**Arabidopsis thaliana CCR4-6 (Carbon catabolite repressor protein 4 homolog 6)**

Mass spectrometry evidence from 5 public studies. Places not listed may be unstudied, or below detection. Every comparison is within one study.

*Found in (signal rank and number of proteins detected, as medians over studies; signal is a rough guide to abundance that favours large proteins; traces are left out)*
cell suspension culture	rank 2600 of 4800 (1 study)
seed	rank 3800 of 7800 (1 study)

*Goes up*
Arabidopsis thaliana Col-0 plants; carbon starvation vs control with carbon: 1.6-fold (n=4)

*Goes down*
seeds of Arabidopsis thaliana accession Col-0; imbibed (48 h) vs freshly harvested seeds, polysomal fraction: 3.1-fold (n=3)

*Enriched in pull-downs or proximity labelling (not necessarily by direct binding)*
streptavidin pull-downs of mitochondria from Arabidopsis thaliana root cell cultures; MTF BirA mitochondrial pull-down vs wild-type control pull-down: 2.8-fold (n=3)
mRACE affinity purifications from Arabidopsis thaliana root cultures; mRACE pull-down of MTF-labelled mitochondria vs wild-type negative control, root cultures: 2.4-fold (n=3)